## NFIC – Nuclear factor 1 C-type in Homo sapiens (entries 1 to 266 of 533)

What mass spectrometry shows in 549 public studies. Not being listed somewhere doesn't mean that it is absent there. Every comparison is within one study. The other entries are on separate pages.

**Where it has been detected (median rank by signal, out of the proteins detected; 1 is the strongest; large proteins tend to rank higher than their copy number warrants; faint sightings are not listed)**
- honeycomb cyst airway [rank 680 of 3500 (1 study)]
- MFM223 and MDA-MB-231 cells [rank 1100 of 6900 (1 study)]
- exocrine pancreas [rank 1100 of 5800 (2 studies)]
- LPS141 cells [rank 1200 of 6600 (1 study)]
- synovial membrane [rank 1300 of 7000 (1 study)]
- epidermis [rank 790 of 2600 (1 study)]
- Merkel cell carcinoma xenograft tumor (Homo sapiens with Mus musculus) [rank 1600 of 11000 (1 study)]
- Hs 578T cells [rank 1200 of 5600 (2 studies, 990 to 1400)]
- mesangial cells [rank 1300 of 6800 (1 study)]
- OV231 cells [rank 1400 of 7200 (1 study)]
- articular chondrocytes [rank 1600 of 7200 (1 study)]
- H4 cells [rank 1300 of 5100 (1 study)]
- pericytes [rank 1600 of 6500 (1 study)]
- temporal artery [rank 1300 of 4200 (1 study)]
- 1BR3-hTERT cells [rank 1700 of 7400 (1 study)]
- BT40 cells [rank 1400 of 4600 (1 study)]
- KM12SM cells [rank 1700 of 6700 (1 study)]
- T-ALL cells [rank 1800 of 7500 (1 study)]
- cartilage chondrocytes [rank 1200 of 3100 (1 study)]
- mammary epithelial and breast cancer cell lines [rank 1400 of 4300 (1 study)]
- liver sinusoidal endothelial cells [rank 1800 of 6800 (1 study)]
- KM12C cells [rank 1800 of 6800 (1 study)]
- pericytes (Homo sapiens with Severe acute respiratory syndrome coronavirus 2) [rank 1800 of 6500 (1 study)]
- kidney [rank 1800 of 6400 (1 study)]
- LNCaP AI cells [rank 1900 of 6700 (1 study)]
- occipital artery [rank 1500 of 4200 (1 study)]
- KYSE-270 cells [rank 2100 of 8300 (1 study)]
- pericytes (Homo sapiens with Human immunodeficiency virus 1 with Severe acute respiratory syndrome coronavirus 2) [rank 1900 of 6500 (1 study)]
- ERα-CALUX cells [rank 1600 of 4700 (1 study)]
- PEO1 cells [rank 1900 of 6300 (1 study)]
- liver spheroids [rank 1800 of 5900 (1 study)]
- TIG-3 cells [rank 2000 of 6700 (1 study)]
- patient-derived glioblastoma cells [rank 1500 of 4100 (1 study)]
- SK-MEL-28 cells [rank 2500 of 11000 (1 study)]
- Flp-In T-REx 293 cells [rank 2200 of 8300 (1 study)]
- colon organoids [rank 2100 of 7500 (1 study)]
- synovial fibroblasts [rank 1900 of 6000 (1 study)]
- iPSC-derived retinal pigment epithelium [rank 2200 of 7600 (1 study)]
- mesenchymal stem cells [rank 2100 of 6900 (2 studies, 1600 to 2600)]
- pancreas [rank 1700 of 4500 (5 studies, 850 to 2300)]
- foreskin fibroblasts [rank 1800 of 4900 (2 studies, 1200 to 2400)]
- AC16 cells (Homo sapiens with Severe acute respiratory syndrome coronavirus 2) [rank 1800 of 4400 (1 study)]
- WPMY-1 cells [rank 1500 of 3100 (1 study)]
- SUM159PT cells [rank 2100 of 6000 (4 studies, 1100 to 2900)]
- fibroblasts (Homo sapiens with Murine respirovirus) [rank 2300 of 7300 (1 study)]
- pancreatic islets [rank 1800 of 4700 (3 studies, 1800 to 2300)]
- Ewing sarcoma cells [rank 2300 of 7300 (1 study)]
- adrenal gland [rank 2200 of 6900 (2 studies, 1000 to 3400)]
- BT-20 cells [rank 2400 of 8100 (1 study)]
- hepatic stellate cells [rank 2200 of 6400 (1 study)]
- Ishikawa cells [rank 2300 of 6800 (1 study)]
- HK-2 cells (Homo sapiens with Severe acute respiratory syndrome coronavirus 2) [rank 1800 of 4300 (1 study)]
- glioblastoma cells [rank 2400 of 7200 (3 studies, 2000 to 5100)]
- MEL202 R625G-DEG cells [rank 2500 of 7900 (1 study)]
- MIA PaCa-2 cells [rank 2200 of 6100 (7 studies, 1500 to 3400)]
- mammary xenograft tumor (Homo sapiens with Mus musculus) [rank 2500 of 8100 (1 study)]
- right atrial appendage [rank 1800 of 3900 (1 study)]
- OV81.2 cells [rank 2400 of 7200 (1 study)]
- HLE-B3 cells [rank 2000 of 4600 (1 study)]
- U-87 MG cells [rank 2600 of 7900 (2 studies, 2300 to 2900)]
- RH36 cells [rank 1900 of 4300 (1 study)]
- fibroblasts [rank 2400 of 6800 (5 studies, 1400 to 2600)]
- U251 cells [rank 2100 of 5400 (3 studies, 2000 to 4300)]
- skeletal muscle [rank 2000 of 4700 (3 studies, 1800 to 2200)]
- iris [rank 1500 of 2800 (1 study)]
- 22Rv1 cells [rank 2100 of 5200 (5 studies, 1700 to 3500)]
- D283 Med cells [rank 2900 of 9600 (1 study)]
- SCaBER cells [rank 2200 of 5400 (1 study)]
- 1321N1 cells [rank 3100 of 11000 (1 study)]
- LNCaP cells [rank 2400 of 6500 (4 studies, 2000 to 3300)]
- SU.86.86 cells [rank 2700 of 7900 (1 study)]
- MDA-MB-468 cells [rank 2800 of 8800 (2 studies, 2000 to 3600)]
- neuroblastoma cells [rank 1800 of 3800 (1 study)]
- HFFF2 cells [rank 2400 of 6700 (1 study)]
- JJN-3 cells [rank 2800 of 8400 (1 study)]
- proximal tubular epithelial cells [rank 2400 of 6400 (1 study)]
- A549 cells (Homo sapiens with Influenza A virus) [rank 2800 of 8800 (2 studies, 1700 to 4000)]
- iPSC-derived cardioids [rank 2100 of 4600 (1 study)]
- EBC-1 cells [rank 2600 of 7100 (1 study)]
- ARPE-19 cells [rank 2500 of 6600 (2 studies, 2400 to 2500)]
- pancreatic tumor [rank 2800 of 8200 (2 studies, 2400 to 3100)]
- hepatocytes [rank 2000 of 4300 (6 studies, 1300 to 2700)]
- hTERT RPE-1 cells [rank 2600 of 7100 (3 studies, 2300 to 3200)]
- A549 cells (Homo sapiens with Human adenovirus C serotype 5) [rank 2300 of 5600 (1 study)]
- T47D cells [rank 2400 of 5900 (3 studies, 2200 to 3200)]
- TT cells [rank 2800 of 8100 (1 study)]
- A-498 cells [rank 2700 of 7400 (1 study)]
- skin [rank 1900 of 3700 (5 studies, 1200 to 2300)]
- OECM-1 cells [rank 2600 of 6700 (1 study)]
- PC-3 cells [rank 2700 of 7500 (5 studies, 850 to 3400)]
- pancreatic cancer cells [rank 2500 of 6300 (3 studies, 2200 to 2700)]
- colon goblet cells [rank 2600 of 6800 (1 study)]
- stem cell-derived cardiomyocyte aggregates [rank 2000 of 4000 (1 study)]
- AC16 cells [rank 2600 of 6500 (2 studies, 2400 to 2700)]
- SK-N-BE(2) cells [rank 2400 of 5600 (1 study)]
- brown adipocytes [rank 1800 of 3100 (1 study)]
- HCT116 cells [rank 2500 of 6100 (22 studies, middle half 2300 to 3400)]
- cultured breast cell line [rank 2700 of 6900 (1 study)]
- UM-UC-3 cells [rank 2300 of 5200 (1 study)]
- Huh7 cells [rank 2800 of 7300 (4 studies, 2500 to 5800)]
- interventricular septum [rank 2400 of 5400 (1 study)]
- OVCAR-3 cells [rank 3100 of 8700 (2 studies, 2300 to 3800)]
- cortical plate [rank 1700 of 2600 (1 study)]
- muscle-tendon tissue [rank 1800 of 3000 (1 study)]
- tumor pericytes [rank 2500 of 5600 (1 study)]
- testis [rank 2500 of 5700 (1 study)]
- melanoma [rank 2800 of 7400 (2 studies, 2800 to 2900)]
- SNU-C5 cells (Homo sapiens with Escherichia coli) [rank 3200 of 9100 (1 study)]
- hepatocyte spheroids [rank 2000 of 3700 (1 study)]
- GAMG cells [rank 2800 of 7000 (2 studies, 2700 to 2900)]
- UPMM3 cells [rank 1900 of 3200 (1 study)]
- dermal fibroblasts [rank 2600 of 5800 (6 studies, 1900 to 4200)]
- exocrine pancreas parenchyma [rank 2600 of 5900 (1 study)]
- MD55A3 cells [rank 2900 of 7700 (1 study)]
- HepaRG cells [rank 1700 of 2400 (1 study)]
- SK-N-BE(2) cells (Homo sapiens with Human alphaherpesvirus 3) [rank 2500 of 5600 (1 study)]
- RKO cells [rank 2500 of 5600 (6 studies, 1400 to 3100)]
- K029A cells [rank 2700 of 6600 (1 study)]
- SNU-C5 cells [rank 3000 of 8000 (1 study)]
- skin fibroblasts [rank 2200 of 4100 (6 studies, 1700 to 3000)]
- U2OS cells [rank 2700 of 6500 (14 studies, middle half 1700 to 3100)]
- AML cells [rank 2600 of 5800 (2 studies, 2500 to 2600)]
- esophagus [rank 2600 of 5900 (2 studies, 2500 to 2700)]
- fibroblasts (Homo sapiens with Human betaherpesvirus 5) [rank 2800 of 6900 (1 study)]
- NCI-H929 cells [rank 3100 of 8500 (1 study)]
- cancer-associated fibroblasts [rank 2800 of 6700 (2 studies, 2500 to 3100)]
- KM12 cells [rank 2800 of 6700 (1 study)]
- RPE-1 cells [rank 2300 of 4600 (1 study)]
- valve interstitial cells [rank 3000 of 7600 (1 study)]
- midbrain organoids [rank 2700 of 6300 (1 study)]
- pancreatic neuroendocrine neoplasm [rank 2900 of 7000 (1 study)]
- HPNE cells [rank 2400 of 4900 (1 study)]
- HCT-15 cells [rank 2700 of 5900 (2 studies, 2100 to 3200)]
- HSMM-C3 cells [rank 2200 of 4100 (1 study)]
- osteoblasts [rank 2900 of 7100 (1 study)]
- HUVEC [rank 3000 of 7500 (4 studies, 2700 to 4000)]
- KGN cells [rank 2200 of 4100 (3 studies, 1800 to 2900)]
- MDA-MB-231 cells [rank 2700 of 5800 (20 studies, middle half 2300 to 3400)]
- SiHa cells (Homo sapiens with Human papillomavirus type 16) [rank 2200 of 3900 (1 study)]
- metastatic pancreatic ductal adenocarcinoma tumor [rank 2900 of 7000 (1 study)]
- lung [rank 3200 of 8300 (2 studies, 2900 to 3500)]
- brainstem [rank 2200 of 4000 (1 study)]
- MCF10A cells [rank 3000 of 7200 (5 studies, 1400 to 4800)]
- aortic endothelial cells [rank 3300 of 8600 (1 study)]
- DKFZ-BT66 cells [rank 2700 of 5700 (1 study)]
- mitral valve [rank 1900 of 3000 (1 study)]
- liver metastasis [rank 3000 of 7000 (1 study)]
- N/TERT-1 keratinocytes [rank 3000 of 6900 (1 study)]
- myotubes [rank 2500 of 4800 (1 study)]
- SW480 cells [rank 3200 of 7700 (4 studies, 1900 to 4500)]
- medulloblastoma tumor [rank 3300 of 8300 (1 study)]
- granulosa cells [rank 2600 of 5200 (2 studies)]
- transplanted colon organoids [rank 2500 of 4700 (1 study)]
- liver [rank 2500 of 4900 (13 studies, middle half 2200 to 3000)]
- adipose-derived stem cells [rank 2000 of 3100 (1 study)]
- KMS-34 cells [rank 2500 of 4700 (1 study)]
- A431 cells [rank 3300 of 8000 (2 studies, 2600 to 3900)]
- H1299 cells [rank 2800 of 5900 (2 studies, 2600 to 3000)]
- brain endothelial cells [rank 3400 of 8500 (1 study)]
- LS180 cells [rank 3800 of 11000 (1 study)]
- H1792 cells [rank 2000 of 2900 (1 study)]
- HT-1080 cells [rank 2400 of 4200 (3 studies, 2000 to 3000)]
- HFFF2 cells (Homo sapiens with Human betaherpesvirus 5) [rank 3100 of 6800 (1 study)]
- glioma stem cells [rank 3400 of 8500 (2 studies, 2900 to 3900)]
- OPM-2 cells [rank 3400 of 8100 (1 study)]
- NCI-H1975 cells [rank 3300 of 7900 (1 study)]
- peripheral blood AML blasts [rank 2800 of 5500 (1 study)]
- thoracic aorta [rank 3100 of 6800 (1 study)]
- A549 cells [rank 3000 of 6400 (18 studies, middle half 2400 to 3600)]
- cultured cancer cells [rank 3400 of 8300 (1 study)]
- BJ-5ta cells [rank 3000 of 6400 (1 study)]
- medulloblastoma [rank 3300 of 7700 (2 studies, 3200 to 3300)]
- BLM cells [rank 3300 of 7700 (1 study)]
- GP2d cells [rank 3000 of 6200 (1 study)]
- MCF-7 cells [rank 3000 of 6400 (20 studies, middle half 2500 to 3600)]
- Kasumi-1 cells [rank 2100 of 3000 (1 study)]
- SK-OV-3 cells [rank 2400 of 3900 (1 study)]
- WaGa cells (Homo sapiens with Merkel cell polyomavirus) [rank 2400 of 4200 (1 study)]
- pancreatic stellate cells [rank 2500 of 4200 (1 study)]
- IMR-90 cells [rank 3300 of 7500 (1 study)]
- breast [rank 3100 of 6600 (2 studies, 1800 to 4300)]
- A549-hACE2 cells [rank 3100 of 6700 (1 study)]
- giant cell tumor of bone cells [rank 3200 of 7000 (1 study)]
- prostate cancer cells [rank 3800 of 9600 (1 study)]
- CD34+ hematopoietic stem/progenitor cells [rank 3200 of 7000 (1 study)]
- HFF-1 cells [rank 3300 of 7200 (2 studies, 2400 to 4200)]
- umbilical vein endothelial cells [rank 3000 of 5900 (3 studies, 2000 to 3900)]
- tumor [rank 3100 of 6200 (1 study)]
- A549-hACE2 cells (Homo sapiens with Severe acute respiratory syndrome coronavirus 2) [rank 3200 of 6700 (1 study)]
- RPMI-8226 cells [rank 3100 of 6200 (2 studies, 2400 to 3800)]
- cancer cell lines [rank 3300 of 6900 (2 studies, 2700 to 3900)]
- lung tumor [rank 3200 of 6800 (2 studies, 2800 to 3600)]
- DKFZ-BT40 cells [rank 2900 of 5600 (1 study)]
- NCI-H2030 cells [rank 3100 of 6200 (1 study)]
- SK-MEL-239 cells [rank 2700 of 4700 (1 study)]
- bone marrow mesenchymal progenitor cells [rank 2300 of 3500 (1 study)]
- fibroblasts (Homo sapiens with human cytomegalovirus) [rank 3200 of 6600 (1 study)]
- thyroid gland [rank 2500 of 4100 (2 studies, 2300 to 2800)]
- pancreatic stroma [rank 2900 of 5300 (1 study)]
- OVCAR-8 cells [rank 3200 of 6300 (2 studies, 3100 to 3300)]
- SW620 cells [rank 3300 of 6800 (3 studies, 2200 to 5500)]
- bone marrow mesenchymal stem cells [rank 3000 of 5500 (2 studies, 2600 to 3400)]
- SK-MEL-147 cells [rank 3600 of 8000 (1 study)]
- liver endothelial cells [rank 3700 of 8400 (1 study)]
- soleus muscle [rank 2400 of 3600 (1 study)]
- kidney endothelial cells [rank 3800 of 8500 (1 study)]
- breast tumor [rank 2900 of 4900 (3 studies, 2100 to 3200)]
- H441 cells [rank 3600 of 7700 (2 studies, 3400 to 3800)]
- meibomian gland carcinoma cells [rank 2500 of 3800 (1 study)]
- colon cancer cells [rank 3200 of 6100 (1 study)]
- A549 cells (Homo sapiens with Influenza B virus) [rank 3000 of 5300 (1 study)]
- PeTa cells [rank 2500 of 3700 (1 study)]
- iPSC-derived astrocytes [rank 3400 of 6800 (3 studies, 2700 to 4600)]
- Panc 10.05 cells [rank 3100 of 5500 (1 study)]
- gastric cancer cell lines [rank 3600 of 7500 (1 study)]
- DAOY cells [rank 3500 of 7000 (1 study)]
- WM239A cells [rank 3600 of 7200 (1 study)]
- HaCaT cells [rank 3800 of 8400 (3 studies, 3600 to 5200)]
- substantia nigra [rank 3000 of 5200 (1 study)]
- H460 cells [rank 3400 of 6500 (1 study)]
- Ewing sarcoma xenograft tumors (Homo sapiens with Mus musculus) [rank 3200 of 5600 (1 study)]
- peripheral blood leukemia cells [rank 3200 of 5500 (1 study)]
- PNT1A cells [rank 3100 of 5300 (1 study)]
- OCI-AML3 cells [rank 2800 of 4300 (1 study)]
- BT-549 cells [rank 3300 of 5900 (4 studies, 2100 to 3500)]
- kidney tubulointerstitium [rank 3500 of 6800 (1 study)]
- osteosarcoma cells [rank 3600 of 7100 (1 study)]
- MCF7 and T47D cells [rank 3700 of 7400 (1 study)]
- LM2 cells [rank 3700 of 7400 (1 study)]
- primary hepatocytes [rank 3200 of 5400 (2 studies, 3100 to 3200)]
- lung endothelial cells [rank 4000 of 8500 (1 study)]
- THP-1 cells [rank 3400 of 6000 (7 studies, 1800 to 4000)]
- HFFF-TERT fibroblasts (Homo sapiens with human cytomegalovirus) [rank 3300 of 5800 (1 study)]
- HT-29 cells [rank 3800 of 7500 (5 studies, 1600 to 6300)]
- NCI-H292 cells [rank 3400 of 6000 (1 study)]
- HFFF-TERT fibroblasts (Homo sapiens with Human betaherpesvirus 5) [rank 3700 of 7000 (2 studies, 2800 to 4500)]
- mobilized peripheral blood CD34+ cells [rank 4000 of 8300 (1 study)]
- astrocytes (Homo sapiens with Human immunodeficiency virus 1 with Severe acute respiratory syndrome coronavirus 2) [rank 3300 of 5600 (1 study)]
- LP-1 cells [rank 4000 of 8100 (1 study)]
- astrocytes [rank 3300 of 5600 (1 study)]
- leukemic stem/progenitor cells [rank 3900 of 7800 (1 study)]
- bone marrow mesenchymal stromal cells [rank 3400 of 5800 (1 study)]
- HMC3 cells [rank 4000 of 8100 (2 studies, 3300 to 4700)]
- COR-L24 cells [rank 4100 of 8500 (1 study)]
- head and neck squamous cell carcinoma tumor [rank 4300 of 9200 (1 study)]
- LM3 cells [rank 3300 of 5300 (1 study)]
- skin organoid epidermis [rank 3800 of 7100 (1 study)]
- K562 cells [rank 3800 of 7000 (14 studies, middle half 3500 to 4500)]
- A549-ACE2 cells [rank 3500 of 6000 (2 studies, 3500 to 3600)]
- retinal pigment epithelium [rank 3800 of 7100 (1 study)]
- luminal progenitor cells [rank 3500 of 5800 (1 study)]
- prostate cancer organoids [rank 3800 of 7100 (1 study)]
- A375 cells [rank 3600 of 6200 (9 studies, middle half 3500 to 4100)]
- HFF-1 cells (Homo sapiens with Human betaherpesvirus 5) [rank 3300 of 5100 (1 study)]
- HAP1 cells [rank 3800 of 7000 (7 studies, 2700 to 4200)]
- SKOV3-IP1 cells [rank 3700 of 6300 (1 study)]
- VCaP cells [rank 3900 of 7100 (1 study)]
- A549-ACE2 cells (Homo sapiens with Severe acute respiratory syndrome coronavirus 2) [rank 3600 of 6000 (2 studies, 3500 to 3600)]
- U937 cells [rank 3700 of 6400 (3 studies, 2500 to 4400)]
- Capan-2 cells [rank 3200 of 4900 (1 study)]
- SK-N-SH cells (Homo sapiens with Severe acute respiratory syndrome coronavirus 2) [rank 3100 of 4600 (1 study)]
- OE33 cells [rank 3400 of 5500 (1 study)]
- MelJuSo cells [rank 3800 of 6700 (1 study)]
- cholangiocytes [rank 4000 of 7500 (1 study)]
- NCI-H660 cells [rank 4500 of 9500 (1 study)]
- ovarian carcinoma [rank 3100 of 4400 (1 study)]